# DENND3 (DENN domain-containing protein 3), Homo sapiens

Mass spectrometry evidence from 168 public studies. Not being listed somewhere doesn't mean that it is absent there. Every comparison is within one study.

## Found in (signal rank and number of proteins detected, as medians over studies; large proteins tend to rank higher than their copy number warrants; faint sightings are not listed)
• THP-1 macrophages (Homo sapiens with Vaccinia virus) | no. 940 of 7200 (1 study)
• TEX cells | no. 1100 of 6800 (1 study)
• blood platelets | no. 730 of 2600 (4 studies, 330 to 1100)
• platelets | no. 880 of 3300 (6 studies, 260 to 1300)
• RC-K8 cells | no. 1600 of 7800 (1 study)
• iPSC-derived microglia | no. 1600 of 6500 (3 studies, 640 to 2200)
• adrenal gland | no. 1600 of 6300 (1 study)
• U1 cells (Homo sapiens with Human immunodeficiency virus 1) | no. 1600 of 6400 (1 study)
• myocardium | no. 1600 of 6000 (1 study)
• skeletal muscle | no. 1400 of 4700 (3 studies, 430 to 3000)
• KG-1a cells | no. 1700 of 6000 (1 study)
• KBM-7 cells | no. 1900 of 7500 (1 study)
• OVCAR-8 cells | no. 1800 of 6000 (1 study)
• U937 cells | no. 1800 of 5800 (5 studies, 1500 to 2300)
• mesangial cells | no. 2000 of 6800 (1 study)
• LOUCY cells | no. 1500 of 3600 (1 study)
• OCI-AML5 cells | no. 1900 of 5900 (1 study)
• pleura | no. 1900 of 5500 (1 study)
• blood neutrophils | no. 1600 of 3900 (6 studies, 490 to 2200)
• SKM-1 cells | no. 2000 of 6000 (1 study)
• EOL-1 cells | no. 2000 of 5900 (1 study)
• MV4-11 cells | no. 2100 of 6300 (6 studies, 1200 to 3700)
• fibroblasts (Homo sapiens with Murine respirovirus) | no. 2400 of 7300 (1 study)
• OCI-AML2 cells | no. 2000 of 5200 (2 studies, 2000 to 2100)
• fibroblasts | no. 2500 of 7300 (1 study)
• ML-2 cells | no. 2200 of 5800 (1 study)
• iPSC-derived macrophages | no. 2500 of 7200 (2 studies, 2400 to 2600)
• AML cells | no. 2100 of 5200 (2 studies, 1000 to 3300)
• ME-1 cells | no. 2300 of 5800 (1 study)
• THP-1 macrophages | no. 2200 of 5200 (4 studies, 840 to 3400)
• KG-1 cells | no. 2400 of 6000 (1 study)
• Kasumi-1 cells | no. 2200 of 5000 (2 studies, 2100 to 2300)
• dermal microvascular endothelial cells | no. 2500 of 6500 (1 study)
• HL-60 cells | no. 2300 of 5700 (1 study)
• MM.1S cells | no. 2400 of 5900 (3 studies, 1700 to 3300)
• T2 cells | no. 2200 of 4700 (1 study)
• peripheral blood mononuclear cells | no. 2500 of 6300 (3 studies, 1300 to 2800)
• MOLM-13 cells | no. 2800 of 7600 (2 studies, 1400 to 4200)
• kidney tubular epithelial cells | no. 3100 of 9200 (1 study)
• HFFF-TERT fibroblasts | no. 2700 of 6900 (2 studies)
• PANC-1 cells | no. 3100 of 8600 (1 study)
• neutrophils | no. 1900 of 3200 (3 studies, 1700 to 2200)
• TIG-3 cells | no. 2700 of 6700 (1 study)
• HFFF-TERT fibroblasts (Homo sapiens with Vaccinia virus) | no. 2800 of 6900 (2 studies, 2600 to 3000)
• bronchoalveolar lavage fluid | no. 2300 of 4600 (1 study)
• MM6 cells | no. 2700 of 5900 (1 study)
• PLB-985 cells | no. 2700 of 5900 (1 study)
• OCI-AML3 cells | no. 2800 of 6000 (1 study)
• Mono-Mac-6 cells | no. 2800 of 6000 (1 study)
• low-density neutrophils | no. 2000 of 3100 (1 study)
• MUTZ-3 cells | no. 2400 of 4200 (1 study)
• SIG-M5 cells | no. 2900 of 5800 (1 study)
• THP-1 cells | no. 3000 of 6100 (10 studies, middle half 2700 to 3400)
• RS4;11 cells | no. 3000 of 5800 (1 study)
• EA.hy926 cells | no. 3500 of 7900 (2 studies, 3300 to 3700)
• intermediate monocytes | no. 2500 of 4100 (1 study)
• pelvis bone marrow | no. 2900 of 5500 (1 study)
• Calu-3 cells (Homo sapiens with Severe acute respiratory syndrome coronavirus 2) | no. 3400 of 7500 (2 studies, 2300 to 4600)
• low-grade serous ovarian cancer cells | no. 2300 of 3400 (1 study)
• bone marrow plasma cells | no. 3100 of 5900 (1 study)
• vertebra bone marrow | no. 2900 of 5400 (1 study)
• umbilical vein endothelial cells | no. 3200 of 6200 (2 studies, 2700 to 3600)
• lung | no. 3800 of 8800 (3 studies, 2300 to 4700)
• synovial membrane | no. 3400 of 7000 (1 study)
• CD34+ hematopoietic stem/progenitor cells | no. 3400 of 7000 (1 study)
• HFFF2 cells | no. 3400 of 6700 (1 study)
• pancreatic tumor | no. 3800 of 8200 (2 studies, 2700 to 4900)
• renal proximal tubular epithelial cells | no. 3700 of 7500 (1 study)
• NB4 cells | no. 3000 of 4900 (2 studies, 2500 to 3600)
• PL-21 cells | no. 3300 of 5700 (1 study)
• microglia | no. 3700 of 7200 (1 study)
• Jurkat cells | no. 3900 of 7600 (4 studies, 3400 to 4700)
• renal proximal tubular epithelial cells (Homo sapiens with BK polyomavirus) | no. 3800 of 7500 (1 study)
• pelvis | no. 3300 of 5400 (1 study)
• blood outgrowth endothelial cells | no. 4100 of 8300 (1 study)
• cervical squamous cell carcinoma cells | no. 3600 of 6300 (1 study)
• HCCLM3 cells | no. 3400 of 5800 (1 study)
• PC-3 cells | no. 4000 of 7900 (2 studies, 4000 to 4100)
• MEG-01 cells | no. 3900 of 7300 (2 studies, 3100 to 4700)
• head and neck squamous cell carcinoma tumor | no. 4400 of 9200 (1 study)
• peripheral blood leukemia cells | no. 3500 of 5700 (2 studies, 3200 to 3700)
• lung endothelial cells | no. 4200 of 8500 (1 study)
• IMR-90 cells | no. 4000 of 7500 (1 study)
• NCI-H292 cells | no. 3600 of 6000 (1 study)
• endothelial colony forming cells | no. 4300 of 8300 (1 study)
• OCI-Ly1 cells | no. 4200 of 7900 (1 study)
• kidney endothelial cells | no. 4400 of 8500 (1 study)
• peripheral blood AML blasts | no. 3500 of 5500 (1 study)
• SEM cells | no. 4300 of 8100 (1 study)
• THP-1 cells (Homo sapiens with Semliki Forest virus) | no. 3400 of 4900 (1 study)
• cardiac endothelial cells | no. 4500 of 8400 (1 study)
• SD-1 cells | no. 3700 of 5700 (1 study)
• HFFF-TERT fibroblasts (Homo sapiens with Human betaherpesvirus 5) | no. 4200 of 7000 (2 studies, 3900 to 4400)
• HEK293 cells | no. 4800 of 9100 (2 studies, 3300 to 6300)
• HMy2.C1R cells | no. 4400 of 7700 (1 study)
• SW1990 cells | no. 4300 of 7000 (1 study)
• leukemic stem/progenitor cells | no. 4600 of 7800 (1 study)
• HUVEC-CS cells | no. 4000 of 5900 (1 study)
• HUVEC | no. 4800 of 8500 (3 studies, 3400 to 5000)
• HFFF-TERT fibroblasts (Homo sapiens with human cytomegalovirus) | no. 4500 of 7300 (1 study)
• PSN1 cells | no. 5100 of 8900 (1 study)
• breast tumor | no. 4400 of 6700 (1 study)
• HFFF2 cells (Homo sapiens with Human betaherpesvirus 5) | no. 4500 of 6800 (1 study)
• 1321N1 cells | no. 5600 of 11000 (1 study)
• MCF-7 cells | no. 4700 of 7400 (3 studies, 760 to 5400)
• NCI-H929 cells | no. 5000 of 8500 (1 study)
• MDA-MB-231 cells | no. 5300 of 9500 (2 studies, 5100 to 5500)
• SK-N-BE(2) cells | no. 4700 of 7600 (1 study)
• hTERT RPE-1 cells | no. 4600 of 7100 (1 study)
• brain endothelial cells | no. 5000 of 8500 (1 study)
• foreskin fibroblasts | no. 5200 of 9000 (1 study)
• aortic endothelial cells | no. 5100 of 8600 (1 study)
• HMC3 cells | no. 5000 of 8200 (1 study)
• A549 cells (Homo sapiens with Influenza A virus) | no. 5300 of 8800 (2 studies, 5200 to 5300)
• mesenchymal stem cells | no. 4600 of 6800 (1 study)
• liver endothelial cells | no. 5300 of 8400 (1 study)
• SH-SY5Y cells | no. 5400 of 8700 (1 study)
• NALM-6 cells | no. 5200 of 8100 (1 study)
• RKO cells | no. 5100 of 7400 (1 study)
• JJN-3 cells | no. 5500 of 8400 (1 study)
• A549 cells | no. 5700 of 8700 (2 studies, 5500 to 5900)
• Mast97 cells | no. 5700 of 8700 (1 study)
• LS180 cells | no. 6400 of 11000 (1 study)
• MDA-MB-468 cells | no. 6500 of 11000 (1 study)
• Merkel cell carcinoma xenograft tumor (Homo sapiens with Mus musculus) | no. 6800 of 11000 (1 study)
• colorectal tumor | no. 6800 of 10000 (1 study)
• Huh7 cells | no. 7500 of 11000 (1 study)

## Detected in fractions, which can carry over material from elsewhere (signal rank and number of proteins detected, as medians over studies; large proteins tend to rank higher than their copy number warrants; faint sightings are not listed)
• plasma cells, cell surface | no. 350 of 3500 (1 study)
• BV-173 cells, cell surface | no. 420 of 2500 (1 study)
• angular gyrus, sarkosyl-insoluble fraction | no. 970 of 4000 (1 study)

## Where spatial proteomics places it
• cytosol | NCI-H2009 cells, NCI-H727 cells

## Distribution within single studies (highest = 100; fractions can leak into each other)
• pleura cancer cell lines 100, haematopoietic and lymphoid cancer cell lines 32, prostate cancer cell lines 25, pancreas cancer cell lines 23, down to soft tissue cancer cell lines 11
• HCC1937 cells 100, BT-549 cells 37, HCC70 cells 34, HCC1569 cells 32, down to SK-BR-3 cells 15
• HCC1143 cells 100, SUM149PT cells 41, HCC1419 cells 39, CAL-51 cells 36, down to MCF7 cells 21
• BV-173 cells cell surface 100, TOM-1 cells cell surface 39, SUP-B15 cells cell surface 18, SEM cells cell surface 13, down to REH cells cell surface 3
• MV4-11 cells 100, MOLM-13 cells 83, KG-1a cells 64, U-937 cells 58, down to UT-7 cells 2
• SUP-B15 cells 100, Kasumi-10 cells 77, COG-LL-394h cells 77, TALL-104 cells 68, down to MOLT-4 cells 14

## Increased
• bleomycin (60 ug/mL, 72 h) vs DMSO control [human A549 lung adenocarcinoma cells]: 1.5× (n=5)
• cisplatin vs dimethylformamide vehicle [human A549 lung carcinoma cells]: 1.6× (n=5)
• gefitinib-resistant HCC827/GR vs parental HCC827 [human HCC827 lung adenocarcinoma cells]: 1.8× (n=3)
• CB093 (24 h) vs DMSO [human HCT-116 colon cancer cells]: 1.6× (n=4)
• doxycycline-induced SPG7 E409Q vs uninduced (DMSO) [human HEK cells with inducible His-tagged SPG7]: 2.1× (n=5)
• day 2 vs day 0 of neuronal differentiation [H9 human embryonic stem cells differentiating into induced neurons by NGN2 induction]: 1.9× (n=2)
• day 4 vs day 0 of neuronal differentiation [H9 human embryonic stem cells differentiating into induced neurons by NGN2 induction]: 1.8× (n=2)
• day 6 vs day 0 of neuronal differentiation [H9 human embryonic stem cells differentiating into induced neurons by NGN2 induction]: 1.7× (n=2)
• day 8 vs day 0 of neuronal differentiation [H9 human embryonic stem cells differentiating into induced neurons by NGN2 induction]: 2.1× (n=2); this study has 2 more such comparisons
• palbociclib (7 days) vs DMSO, in serum-containing medium [human MDA-MB-231 breast cancer cells]: 1.8× (n=2)
• palbociclib (7 days) vs DMSO, serum-free medium for the last 24 h [human MDA-MB-231 breast cancer cells]: 1.5× (n=3)
• M1 polarization (LPS + IFN-gamma) vs M2 polarization (IL-4 + IL-13) [in vitro polarized macrophages derived from blood monocytes of healthy donors]: 4.5× (n=3)
• DOT1L inhibitor plus EZH2 inhibitor vs DMSO [human OCI-Ly18 diffuse large B cell lymphoma cells]: 1.7× (n=4)
• DOT1L inhibitor plus EZH2 inhibitor vs DMSO [human OCI-Ly8 diffuse large B cell lymphoma cells]: 1.5× (n=4)
• vvDD-IL15 vaccinia virus infection vs mock [human PANC-1 pancreatic carcinoma cells]: 2× (n=4)
• PC3 prostate cancer cells vs benign RWPE-1 cells, both in MEM [human PC3 prostate cancer cells vs human RWPE-1 benign prostate epithelial cells]: 2.6× (n=3)
• differentiation for 10 days vs undifferentiated, wild type [human SH-SY5Y neuroblastoma cells]: 2.4× (n=3)

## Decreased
• EBV infection (2 days) vs uninfected [primary B cells isolated from human peripheral blood and cultured]: 1.4× (n=3)
• EBV infection (4 days) vs uninfected [primary B cells isolated from human peripheral blood and cultured]: 2.1× (n=3)
• EBV infection (7 days) vs uninfected [primary B cells isolated from human peripheral blood and cultured]: 2× (n=3)
• EBV infection (14 days) vs uninfected [primary B cells isolated from human peripheral blood and cultured]: 2.3× (n=3)
• EBV infection (28 days) vs uninfected [primary B cells isolated from human peripheral blood and cultured]: 2.9× (n=3)
• development group (neonates and infants) vs children and adults [brain microvessels isolated from post-mortem human cortex]: 2.2× (n=10)
• covalent PIN1 inhibitor CL41 vs DMSO [cultured human cells]: 1.5× (n=2)
• covalent PIN1 inhibitor CL71 vs DMSO [cultured human cells]: 1.5× (n=2)
• MVA infection with cytosine arabinoside (18 h) vs mock-infected [human HFFF-TERT telomerase-immortalised foreskin fibroblasts]: 1.3× (n=2)
• DMAG-17 (3 days) vs untreated [proliferative early-passage human IMR90 lung fibroblasts]: 5.9× (n=3)
• iPSC 201B7 vs parental dermal fibroblasts [human induced pluripotent stem cells 201B7 vs human dermal fibroblasts HDF1388 in culture]: quantified only in Fibroblasts (n=3)
• lung tumor vs normal tumor-adjacent tissue [lung tissue of non-small cell lung cancer patients]: 2.1× (n=25)
• large cell neuroendocrine carcinoma vs adenocarcinoma [early-stage non-small cell lung cancer tumours]: 1.3× (n=10)
• 5 uM brequinar (7 days) vs DMSO [human PaTu-8902 pancreatic cancer cells]: 1.5× (n=3)
• 5 uM brequinar (24 h) vs DMSO [human PaTu-8988T pancreatic cancer cells]: 1.3× (n=3)
• ELX/TEZ/IVA treatment vs baseline before treatment [sputum of people with cystic fibrosis]: 1.6× (n=23)
• 40 nM bis-HTE-dd-cGAMP for 18 h vs untreated [human THP-1 monocytic cells]: 2.3× (n=4)
• TBXT-inhibiting DARPin D4 vs control DARPin E3_5, both with non-targeting sgRNA [human UM-Chor1 chordoma cells expressing Cas9]: 2× (n=3)
• TBXT-inhibiting DARPin D4 vs control DARPin E3_5, both with IGFBP3 knockout [human UM-Chor1 chordoma cells expressing Cas9]: 2.3× (n=3)

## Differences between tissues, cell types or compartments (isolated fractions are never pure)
• milk fat globule membrane fraction vs intact milk fat globules [washed milk fat globules from human breast milk]: 7× higher (n=12)
• skull vs pelvis [Homo sapiens]: 1.7× lower (n=15)

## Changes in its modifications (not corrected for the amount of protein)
• S502 phosphorylation (A2RUS2): additional 10% serum (10 min) vs untreated [human SU-DHL-4 cells]: 7.8× higher (n=4)